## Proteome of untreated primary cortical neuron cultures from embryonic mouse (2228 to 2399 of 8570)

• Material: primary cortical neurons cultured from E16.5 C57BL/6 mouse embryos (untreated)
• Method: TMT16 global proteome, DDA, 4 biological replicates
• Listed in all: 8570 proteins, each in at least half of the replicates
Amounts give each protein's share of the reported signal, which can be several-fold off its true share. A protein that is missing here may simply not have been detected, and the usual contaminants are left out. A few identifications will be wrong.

| symbol | description | share (%) |
| --- | --- | --- |
| Gabbr2 | Gamma-aminobutyric acid type B receptor subunit 2 | 0.013 |
| Ndufb4 | NADH dehydrogenase [ubiquinone] 1 beta subcomplex subunit 4 | 0.013 |
| Cfap36 | Cilia- and flagella-associated protein 36 | 0.013 |
| Rad50 | DNA repair protein RAD50 | 0.013 |
| Bmerb1 | bMERB domain-containing protein 1 | 0.013 |
| Plxna3 | Plexin-A3 | 0.013 |
| Hap1 | Huntingtin-associated protein 1 | 0.013 |
| Hdgfl3 | Hepatoma-derived growth factor-related protein 3 | 0.013 |
| Rptor | Regulatory-associated protein of mTOR | 0.013 |
| Zyx | Zyxin | 0.013 |
| Hnrnph3 | Heterogeneous nuclear ribonucleoprotein H3 | 0.013 |
| Txn2 | Thioredoxin, mitochondrial | 0.013 |
| Msto1 | Protein misato homolog 1 | 0.013 |
| Atp9a | Phospholipid-transporting ATPase | 0.013 |
| Agps | Alkyldihydroxyacetonephosphate synthase, peroxisomal | 0.013 |
| Btf3l4 | Transcription factor BTF3 homolog 4 | 0.013 |
| Cert1 | Ceramide transfer protein | 0.013 |
| Naa25 | N-alpha-acetyltransferase 25, NatB auxiliary subunit | 0.013 |
| Abcb8 | Mitochondrial potassium channel ATP-binding subunit | 0.013 |
| Tubb5 | Tubulin beta-5 chain | 0.013 |
| Rbsn | Rabenosyn-5 | 0.013 |
| Sec24b | SEC24 homolog B, COPII coat complex component | 0.013 |
| Sncb | Beta-synuclein | 0.013 |
| Hnrnpf | Heterogeneous nuclear ribonucleoprotein F | 0.013 |
| Ncln | BOS complex subunit NCLN | 0.013 |
| Rpl34 | Large ribosomal subunit protein eL34 | 0.013 |
| Ythdf3 | YTH domain-containing family protein 3 | 0.013 |
| Eloc | Elongin-C | 0.013 |
| Dzank1 | Double zinc ribbon and ankyrin repeat-containing protein 1 | 0.013 |
| Ankle2 | Ankyrin repeat and LEM domain-containing protein 2 | 0.013 |
| Atad2b | ATPase family, AAA domain containing 2B | 0.013 |
| Slc6a17 | Sodium-dependent neutral amino acid transporter SLC6A17 | 0.013 |
| Pdxdc1 | Pyridoxal-dependent decarboxylase domain-containing protein 1 | 0.013 |
| Champ1 | Chromosome alignment-maintaining phosphoprotein 1 | 0.013 |
| Ciapin1 | Anamorsin | 0.013 |
| Iglon5 | IgLON family member 5 | 0.013 |
| Nmral1 | NmrA-like family domain-containing protein 1 | 0.013 |
| Vps29 | Vacuolar protein sorting-associated protein 29 | 0.013 |
| Mtx1 | Metaxin | 0.013 |
| Ppip5k2 | Inositol hexakisphosphate and diphosphoinositol-pentakisphosphate kinase 2 | 0.013 |
| Kiaa1549 | UPF0606 protein KIAA1549 | 0.013 |
| Nfil3 | Nuclear factor interleukin-3-regulated protein | 0.013 |
| Lamp1 | Lysosome-associated membrane glycoprotein 1 | 0.013 |
| Gnpat | Dihydroxyacetone phosphate acyltransferase | 0.013 |
| Tiprl | TIP41-like protein | 0.013 |
| Txnrd1 | Thioredoxin reductase 1, cytoplasmic | 0.013 |
| Ube2k | Ubiquitin-conjugating enzyme E2 K | 0.013 |
| Cnot2 | CCR4-NOT transcription complex subunit 2 | 0.013 |
| Nfxl1 | Nuclear transcription factor, X-box binding-like 1 | 0.013 |
| Pum2 | Pumilio homolog 2 | 0.013 |
| Clic4 | Chloride intracellular channel protein 4 | 0.013 |
| Tsc1 | Hamartin | 0.012 |
| Diras2 | GTP-binding protein Di-Ras2 | 0.012 |
| Nisch | Nischarin | 0.012 |
| Eif3f | Eukaryotic translation initiation factor 3 subunit F | 0.012 |
| Mrpl39 | Large ribosomal subunit protein mL39 | 0.012 |
| Anks1b | Ankyrin repeat and sterile alpha motif domain-containing protein 1B | 0.012 |
| Arpc5l | Actin-related protein 2/3 complex subunit 5-like protein | 0.012 |
| Trim9 | E3 ubiquitin-protein ligase TRIM9 | 0.012 |
| Ndufa5 | NADH dehydrogenase [ubiquinone] 1 alpha subcomplex subunit 5 | 0.012 |
| Mad1l1 | Mitotic spindle assembly checkpoint protein MAD1 | 0.012 |
| Slc25a1 | Tricarboxylate transport protein, mitochondrial | 0.012 |
| Atp6ap1 | V-type proton ATPase subunit S1 | 0.012 |
| Myt1l | Myelin transcription factor 1-like protein | 0.012 |
| Cul4a | Cullin-4A | 0.012 |
| Stam | Signal transducing adapter molecule 1 | 0.012 |
| Celf6 | CUGBP Elav-like family member 6 | 0.012 |
| Srpk2 | SRSF protein kinase 2 | 0.012 |
| Hebp1 | Heme-binding protein 1 | 0.012 |
| Mrpl2 | Large ribosomal subunit protein uL2m | 0.012 |
| Ubtd2/Ubtd1 | Ubiquitin domain-containing protein 2 | 0.012 |
| Rrs1 | Ribosome biogenesis regulatory protein homolog | 0.012 |
| Nrbp2 | Nuclear receptor-binding protein 2 | 0.012 |
| Gba1 | Lysosomal acid glucosylceramidase | 0.012 |
| Pacsin2 | Protein kinase C and casein kinase substrate in neurons protein 2 | 0.012 |
| Uap1 | UDP-N-acetylhexosamine pyrophosphorylase | 0.012 |
| Trim33 | E3 ubiquitin-protein ligase TRIM33 | 0.012 |
| Usp19 | Ubiquitin carboxyl-terminal hydrolase 19 | 0.012 |
| Ankmy2 | Ankyrin repeat and MYND domain-containing protein 2 | 0.012 |
| Ppp1r18 | Phostensin | 0.012 |
| Mrps10 | Small ribosomal subunit protein uS10m | 0.012 |
| Pde1b | Dual specificity calcium/calmodulin-dependent 3',5'-cyclic nucleotide phosphodiesterase 1B | 0.012 |
| Fhip1b | FHF complex subunit HOOK-interacting protein 1B | 0.012 |
| Pex5 | Peroxisomal targeting signal 1 receptor | 0.012 |
| Ero1a | ERO1-like protein alpha | 0.012 |
| Rbm5 | RNA-binding protein 5 | 0.012 |
| Tbc1d13 | TBC1 domain family member 13 | 0.012 |
| Ccdc92 | Coiled-coil domain-containing protein 92 | 0.012 |
| Tamm41 | Phosphatidate cytidylyltransferase, mitochondrial | 0.012 |
| Brox | BRO1 domain-containing protein BROX | 0.012 |
| Mrpl58 | Large ribosomal subunit protein mL62 | 0.012 |
| Ppfia1 | Ppfia1 protein | 0.012 |
| Bphl | Serine hydrolase BPHL | 0.012 |
| Bsg | Basigin | 0.012 |
| Ptpn1 | Tyrosine-protein phosphatase non-receptor type 1 | 0.012 |
| Nkrf | NF-kappa-B-repressing factor | 0.012 |
| Mtx2 | Metaxin-2 | 0.012 |
| Surf6 | Surfeit locus protein 6 | 0.012 |
| Ccdc149 | Coiled-coil domain containing 149 | 0.012 |
| Clip3 | CAP-Gly domain-containing linker protein 3 | 0.012 |
| Fam98b | Protein FAM98B | 0.012 |
| Dnajc9 | DnaJ homolog subfamily C member 9 | 0.012 |
| Samm50 | Sorting and assembly machinery component 50 homolog | 0.012 |
| Slc4a1ap | Solute carrier family 4 (anion exchanger), member 1, adaptor protein | 0.012 |
| Rpl14 | Large ribosomal subunit protein eL14 | 0.012 |
| Ly6h | Lymphocyte antigen 6H | 0.012 |
| Gprin3 | G protein-regulated inducer of neurite outgrowth 3 | 0.012 |
| Eloa | Elongin-A | 0.012 |
| Ttc13 | Tetratricopeptide repeat domain 13 | 0.012 |
| Dgki | Diacylglycerol kinase iota | 0.012 |
| Cpsf2 | Cleavage and polyadenylation specificity factor subunit 2 | 0.012 |
| Prpsap2 | Phosphoribosyl pyrophosphate synthase-associated protein 2 | 0.012 |
| Gpc2 | Glypican-2 | 0.012 |
| Gemin5 | Gem-associated protein 5 | 0.012 |
| Lmtk2 | Serine/threonine-protein kinase LMTK2 | 0.012 |
| Pitpnb | Phosphatidylinositol transfer protein beta isoform | 0.012 |
| Lsm4 | U6 snRNA-associated Sm-like protein LSm4 | 0.012 |
| Cadps2 | Calcium-dependent secretion activator 2 | 0.012 |
| Mpp3 | MAGUK p55 subfamily member 3 | 0.012 |
| Slc25a23 | Mitochondrial adenyl nucleotide antiporter SLC25A23 | 0.012 |
| Sri | Sorcin | 0.012 |
| Psme3ip1 | PSME3-interacting protein | 0.012 |
| Cog5 | Conserved oligomeric Golgi complex subunit 5 | 0.012 |
| Gipc1 | PDZ domain-containing protein GIPC1 | 0.012 |
| Hprt1 | Hypoxanthine-guanine phosphoribosyltransferase | 0.012 |
| Gga3 | ADP-ribosylation factor-binding protein GGA3 | 0.012 |
| Nebl | LIM zinc-binding domain-containing Nebulette | 0.012 |
| Xrcc1 | DNA repair protein XRCC1 | 0.012 |
| Rabl6 | Rab-like protein 6 | 0.012 |
| Ubap2 | Ubiquitin-associated protein 2 | 0.012 |
| Pdcd11 | Protein RRP5 homolog | 0.012 |
| Asap2 | ArfGAP with SH3 domain, ankyrin repeat and PH domain 2 | 0.012 |
| Chmp1a | Charged multivesicular body protein 1a | 0.012 |
| Akr7a2 | Aflatoxin B1 aldehyde reductase member 2 | 0.012 |
| Mrpl17 | Large ribosomal subunit protein bL17m | 0.012 |
| Iws1 | Protein IWS1 homolog | 0.012 |
| Ebna1bp2 | Probable rRNA-processing protein EBP2 | 0.012 |
| Eif2b4 | Translation initiation factor eIF2B subunit delta | 0.012 |
| Ubxn6 | UBX domain-containing protein 6 | 0.012 |
| Ranbp3 | Ran-binding protein 3 | 0.012 |
| Prpf40b | Pre-mRNA-processing factor 40 homolog B | 0.012 |
| Ash2l | Set1/Ash2 histone methyltransferase complex subunit ASH2 | 0.012 |
| Myo1c | Unconventional myosin-Ic | 0.012 |
| Snrpb/Snrpn | Small nuclear ribonucleoprotein-associated protein B | 0.012 |
| Hibch | 3-hydroxyisobutyryl-CoA hydrolase, mitochondrial | 0.012 |
| Cuedc2 | CUE domain-containing protein 2 | 0.012 |
| Slc38a10 | Solute carrier family 38 member 10 | 0.012 |
| Ndufaf4 | NADH dehydrogenase [ubiquinone] 1 alpha subcomplex assembly factor 4 | 0.012 |
| Nefh | Neurofilament heavy polypeptide | 0.012 |
| Khdrbs2 | KH domain-containing, RNA-binding, signal transduction-associated protein 2 | 0.012 |
| Pfkl | ATP-dependent 6-phosphofructokinase, liver type | 0.012 |
| Skic3 | Superkiller complex protein 3 | 0.012 |
| Purg | Purine-rich element-binding protein gamma | 0.012 |
| Ptges2 | Prostaglandin E synthase 2 | 0.012 |
| Omg | Oligodendrocyte-myelin glycoprotein | 0.012 |
| Gmds | GDP-mannose 4,6 dehydratase | 0.012 |
| Pdzd8 | PDZ domain-containing protein 8 | 0.012 |
| Wdr5 | WD repeat-containing protein 5 | 0.012 |
| Ddt | D-dopachrome decarboxylase | 0.012 |
| Ptprn | Receptor-type tyrosine-protein phosphatase-like N | 0.012 |
| Prkra | Interferon-inducible double-stranded RNA-dependent protein kinase activator A | 0.012 |
| Ssrp1 | FACT complex subunit SSRP1 | 0.012 |
| Sh3pxd2a | SH3 and PX domain-containing protein 2A | 0.012 |
| Zfyve9 | Zinc finger FYVE domain-containing protein | 0.012 |
| Spg7 | Mitochondrial inner membrane m-AAA protease component paraplegin | 0.012 |
| Acap2 | Arf-GAP with coiled-coil, ANK repeat and PH domain-containing protein 2 | 0.012 |
| Fam184a | Family with sequence similarity 184, member A | 0.012 |
| Rpl15 | Large ribosomal subunit protein eL15 | 0.012 |
| Cstb | Cystatin-B | 0.012 |
| Actr3b | Actin-related protein 3B | 0.012 |
| Cdc42ep4 | Cdc42 effector protein 4 | 0.012 |
| Stn1 | CST complex subunit STN1 | 0.012 |